Title: Aspn (Asporin) in Mus musculus

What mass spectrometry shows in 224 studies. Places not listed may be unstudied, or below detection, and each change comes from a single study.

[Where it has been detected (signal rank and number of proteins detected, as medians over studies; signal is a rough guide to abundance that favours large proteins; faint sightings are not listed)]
- periodontal ligament  #17 of 500 (1 study)
- back skin dermis  #42 of 1900 (1 study)
- tendon  #47 of 2300 (3 studies, 23 to 150)
- paw skin  #88 of 6900 (2 studies, 64 to 110)
- cecal submucosal edema  #49 of 2100 (1 study)
- subcutaneous white adipose tissue  #87 of 6100 (3 studies, 74 to 200)
- skin  #61 of 2600 (4 studies, 33 to 270)
- ear dermis  #59 of 2000 (1 study)
- aortic root  #73 of 2400 (1 study)
- small mesenteric artery  #54 of 1100 (1 study)
- subcutaneous adipose tissue  #140 of 6200 (2 studies, 140 to 150)
- thoracic aorta  #140 of 4400 (2 studies)
- carotid artery  #38 of 300 (1 study)
- forepaw  #150 of 3500 (1 study)
- flexor digitorum brevis muscle  #110 of 1700 (1 study)
- large intestine  #230 of 7300 (1 study)
- superior mesenteric artery  #140 of 2400 (1 study)
- sciatic nerve  #230 of 6400 (5 studies, 82 to 810)
- adipose tissue  #240 of 6500 (1 study)
- aorta  #160 of 2800 (6 studies, 75 to 280)
- muscle-tendon junction  #220 of 3400 (1 study)
- stomach  #410 of 7700 (3 studies, 320 to 570)
- soleus muscle  #280 of 3500 (8 studies, middle half 250 to 340)
- cecum  #330 of 4200 (1 study)
- aortic arch  #210 of 1700 (3 studies, 91 to 940)
- distal colon  #440 of 6000 (1 study)
- gonadal adipose tissue  #490 of 6400 (1 study)
- colon  #360 of 3400 (11 studies, middle half 270 to 590)
- muscle  #390 of 3500 (2 studies, 350 to 420)
- triceps brachii muscle  #300 of 2000 (1 study)
- proximal colon  #530 of 5900 (1 study)
- back skin  #440 of 3600 (1 study)
- diaphragm  #590 of 6100 (1 study)
- skeletal muscle  #450 of 3200 (17 studies, middle half 340 to 580)
- gastrocnemius muscle  #460 of 3100 (6 studies, 300 to 650)
- epididymal white adipose tissue  #580 of 4800 (5 studies, 510 to 1100)
- jejunum  #620 of 5400 (3 studies, 560 to 1400)
- mammary xenograft tumor (Homo sapiens with Mus musculus)  #770 of 8100 (1 study)
- cornea (Mus musculus with Homo sapiens)  #270 of 830 (1 study)
- tibialis anterior muscle  #430 of 1900 (4 studies, 340 to 700)
- visceral adipose tissue  #830 of 6300 (2 studies, 600 to 1100)
- brown adipose tissue  #700 of 4300 (11 studies, middle half 670 to 770)
- skeletal muscle fibers  #420 of 1500 (3 studies, 180 to 550)
- quadriceps muscle  #640 of 3100 (3 studies, 490 to 870)
- 3T3-L1 adipocytes  #640 of 3000 (1 study)
- synovial fluid  #590 of 2000 (1 study)
- heart left ventricle  #950 of 5000 (3 studies, 570 to 2100)
- colon (Mus musculus with Citrobacter rodentium)  #980 of 4700 (1 study)
- lacrimal gland  #570 of 1500 (1 study)
- right atrium  #1100 of 5500 (2 studies, 340 to 1900)
- calvarial osteoblasts  #1100 of 4800 (1 study)
- blood plasma  #650 of 1700 (2 studies, 600 to 710)
- submandibular gland  #1000 of 3900 (1 study)
- cardiomyocytes  #1200 of 5500 (1 study)
- rectus femoris muscle  #900 of 2700 (1 study)
- ileum  #1100 of 3800 (2 studies)
- sublingual gland  #1100 of 3900 (1 study)
- middle cerebral artery  #600 of 1100 (1 study)
- blood serum  #570 of 950 (2 studies, 500 to 640)
- prostate  #1000 of 3100 (2 studies, 970 to 1100)
- cerebrospinal fluid  #810 of 1800 (1 study)
- gonadal white adipocytes  #1700 of 7600 (1 study)
- right ventricle  #1400 of 4900 (3 studies, 1300 to 3200)
- cornea  #620 of 1000 (2 studies, 570 to 670)
- dorsal root ganglion  #2000 of 7900 (3 studies, 1400 to 2200)
- heart  #1500 of 4200 (26 studies, middle half 1100 to 1900)
- blood myeloid cells  #1800 of 6000 (1 study)
- pancreas  #2100 of 7400 (2 studies, 2000 to 2100)
- lung  #1900 of 5800 (17 studies, middle half 1200 to 2500)
- intestine  #2000 of 6200 (2 studies, 1600 to 2400)
- left ventricle  #1800 of 4700 (4 studies, 890 to 2000)
- thymus  #2300 of 7900 (2 studies, 1300 to 3300)
- small intestine  #2100 of 6000 (2 studies, 1300 to 2900)
- left atrium  #2000 of 5300 (2 studies, 440 to 3600)
- calvaria  #1900 of 4600 (1 study)
- testis  #2200 of 5900 (5 studies, 2100 to 6300)
- ovary  #2400 of 6900 (2 studies, 1800 to 3000)
- embryonic fibroblasts  #2200 of 4200 (6 studies, 1700 to 4900)
- heart infarct border zone  #1900 of 2900 (1 study)
- lung tumor  #2500 of 4400 (1 study)
- kidney glomerulus  #3600 of 8800 (1 study)
- fibroblasts  #3600 of 7900 (1 study)
- bone marrow  #3200 of 6200 (3 studies, 1100 to 4100)
- spleen  #3600 of 7400 (6 studies, 3100 to 6000)
- intestinal epithelial cells  #3600 of 7300 (1 study)
- intestinal crypts  #2700 of 4100 (1 study)
- liver  #3600 of 6800 (6 studies, 1800 to 7100)
- glomerulus  #3900 of 7400 (2 studies, 3100 to 4700)
- colon epithelial cells  #4200 of 7700 (1 study)
- cardiac outflow tract  #3800 of 6200 (1 study)
- pancreatic islets  #3600 of 5500 (1 study)
- kidney  #3900 of 6600 (7 studies, 1900 to 5200)
- glomeruli  #4900 of 9700 (1 study)

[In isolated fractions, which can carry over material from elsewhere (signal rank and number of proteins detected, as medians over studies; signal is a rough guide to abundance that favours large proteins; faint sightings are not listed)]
- tail tendon, soluble fraction  #39 of 2600 (1 study)
- dermal fibroblasts, extracellular matrix  #18 of 110 (1 study)
- blood serum, depleted of abundant proteins  #72 of 1700 (2 studies, 69 to 75)
- tail tendon, high salt/SDS extract  #80 of 1100 (1 study)
- prostate dorsolateral lobe, extracellular matrix  #82 of 1200 (1 study)
- skeletal muscle, insoluble fraction  #120 of 1800 (1 study)
- C2C12 cells, extracellular vesicles  #85 of 540 (1 study)
- blood plasma, extracellular vesicles  #160 of 1500 (1 study)
- MC3T3-E1 cells, matrix vesicles  #180 of 1600 (1 study)
- MC3T3-E1 osteoblasts, extracellular vesicles  #130 of 650 (1 study)
- sciatic nerve, myelin  #190 of 1000 (1 study)
- heart, decellularized extracellular matrix  #390 of 2600 (1 study)
- skeletal muscle, integral membranes  #270 of 1100 (1 study)
- lung, nuclear extract  #850 of 7400 (1 study)
- adipocytes, extracellular vesicles  #500 of 1800 (1 study)
- gastrocnemius muscle, soluble fraction  #900 of 4300 (1 study)
- gonadal white adipocytes, culture medium  #1300 of 6900 (1 study)
- heart, membranes  #1300 of 4900 (1 study)
- kidney, nuclear extract  #2100 of 7200 (1 study)

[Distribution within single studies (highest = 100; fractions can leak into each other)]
- right atrium 100, right ventricle 43, left atrium 30, left ventricle 7
- tendon 100, muscle-tendon junction 24, skeletal muscle 11
- kidney 100, liver 35, brain 20
- subcutaneous white adipose tissue 100, skeletal muscle 39, large intestine 35, stomach 27, down to spleen 1
- sciatic nerve 100, paw skin 82, dorsal root ganglion 5

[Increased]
- low-quality vs standard-quality feeder layer, medium at 16 h, in conditioned medium of lethally irradiated mouse 3T3-J2 fibroblast feeder cells: 2× (n=3)
- 8 weeks high-fat diet vs 8 weeks regular chow, in epididymal visceral white adipose tissue of mice: 3.5× (n=5)
- 4 weeks high-fat diet then 4 weeks chow vs 8 weeks regular chow, in epididymal visceral white adipose tissue of mice: 3.3× (n=5)
- Fbn1 G234D/G234D homozygous mutant vs wild type, in secretome of cultured mouse dermal fibroblasts: 1.6× (n=3)
- heterozygous Chchd10 mutant knock-in vs wild type, in heart tissue of mice: 1.9× (n=4)
- AAV wild-type Rbm20 vs PBS, in wild-type mice, in hearts of mice: 1.7× (n=4)
- Rbm20-R636Q homozygous (DCM) vs wild type, both given PBS, in hearts of mice: 1.3× (n=4)
- unilateral ureteral obstruction vs sham operation, in kidney of adult mice: quantified only in UUO (n=5)
- beta-cell Vps41 knockout vs floxed control, in pancreatic islets of female mice: quantified only in Knockout (n=3)
- 14-week-old vs 4-week-old females, in sciatic nerve of C57BL/6J mice: 2.2× (n=3)
- homozygous R349P desmin knock-in vs wild type, type I fibers, in laser-microdissected type I fibers of soleus and tibialis anterior muscle from mice: 3.5× (n=3)
- homozygous R349P desmin knock-in vs wild type, type IIa fibers, in laser-microdissected type IIa fibers of soleus and tibialis anterior muscle from mice: 3.6× (n=3)
- old vs young, in back skin of mice: 1.8× (n=4)
- human aromatase overexpression (AROM+) vs wild type, in testis of 11-month-old male mice: 12× (n=3)

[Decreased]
- Lactobacillus reuteri lysate vs untreated, day 2 of differentiation, in 3T3-L1 adipocytes differentiated in culture: 5.7× (n=4)
- high-fat diet vs normal chow diet, in aorta arch of adult male Ldlr-/- mice: 1.8× (n=5)
- high-fat diet vs regular chow diet, 6 months, in aorta of Ldlr-deficient mice: 2.1× (n=4)
- 12 days after Trypanosoma brucei brucei infection vs before infection, in haptoglobin-knockout mice, in blood plasma of haptoglobin-knockout mice: 2.4× (n=3)
- unstable plaque vs healthy plaque-free artery, in carotid artery and aortic vessel segments of ApoE-/- C57BL/6J mice on a high-fat diet after tandem stenosis surgery: 1.5× (n=8)
- DSS-induced colitis vs healthy control, in colon of adult C57BL/6 mice: 1.5× (n=2)
- DSS colitis day 10 vs healthy, in decellularized extracellular matrix of colon from mice: 2.4× (n=5)
- DSS colitis day 38 vs healthy, in decellularized extracellular matrix of colon from mice: 3× (n=5)
- DSS colitis day 80 vs healthy, in decellularized extracellular matrix of colon from mice: 2.7× (n=5)
- medium from Atg7 knockout adipocytes vs medium from wild type adipocytes, both on high-fat diet, in medium conditioned for 24 h by gonadal white adipose tissue adipocytes from high-fat-diet-fed mice: 1.6× (n=4)
- wild-type Citrobacter rodentium infection vs uninfected, in intestinal epithelial cells isolated from the colon of mice: 1.6× (n=2)
- high-fat diet vs normal chow diet, in liver of mice: 2.2× (n=8)
- day 21 vs day 7 of osteogenic differentiation, in matrix vesicles isolated from extracellular matrix of MC3T3-E1 mouse osteoblast cultures: 3.8× (n=3)
- high-fat diet in low responders vs control diet, in subcutaneous white adipose tissue of adult male C57BL/6 mice: 2× (n=5)

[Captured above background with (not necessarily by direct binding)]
- ATG7(1) pull-down vs empty vector pull-down, in anti-FLAG pull-downs from Atg7 knockout mouse embryonic fibroblasts: quantified only in ATG7(1) bait (n=3)
- B2 SINE 5' fragment RNA pull-down vs biotin-only pull-down, in sciatic nerve axoplasm of mice, pulled down with biotinylated RNA: 4.4× (n=3)
- B2 SINE 3' fragment RNA pull-down vs biotin-only pull-down, in sciatic nerve axoplasm of mice, pulled down with biotinylated RNA: 2.7× (n=3)

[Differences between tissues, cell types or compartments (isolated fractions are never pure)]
- brain capillary fraction vs whole brain lysate, in Mus musculus: quantified only in brain capillaries (n=4)
- distal vs proximal colon epithelium, in Mus musculus: 1.6× higher (n=4)
- dorsal spinal cord vs dorsal root ganglia, in Mus musculus: quantified only in DRG (n=6)
- kidney vs brain, in Mus musculus: 4.9× higher (n=2)
- kidney vs liver, ZT4, in Mus musculus nuclear extract: quantified only in Kidney ZT4 (n=3)
- kidney vs liver, ZT10, in Mus musculus nuclear extract: 2.3× higher (n=3)
- lung vs liver, ZT10, in Mus musculus nuclear extract: 15× higher (n=3)
- right atrium vs right ventricle, in heart tissue of mice: 2.3× higher (n=3)
- type IIx vs type I fibers, in myosin-heavy-chain-immunolabeled, laser-microdissected skeletal muscle fibers from soleus and tibialis anterior of wild-type mice: 1.8× lower (n=13)
- epithelial cell-enriched fraction vs whole jejunum tissue, in Mus musculus: 4.8× lower (n=9)
- tendon vs central muscle, in soleus muscle of mice, dissected into parts: 9× higher (n=4)
- tendon vs muscle-tendon junction, in soleus muscle of mice, dissected into parts: 3.7× higher (n=4)